**Tpte, Transmembrane phosphatase with tensin homology in Mus musculus**

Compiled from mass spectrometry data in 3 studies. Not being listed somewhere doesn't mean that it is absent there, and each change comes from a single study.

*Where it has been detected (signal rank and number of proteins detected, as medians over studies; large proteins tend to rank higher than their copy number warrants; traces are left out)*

• gonadal white adipocytes — #2300 of 7600 (1 study)

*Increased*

• spleen of C57BL/6J mice | 4 weeks vs 1 week of age | 1.6x (n=10)

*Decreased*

• CD8 T cells from spleen of mice | Ant2 knockout vs wild type | quantified only in Wild type (n=5)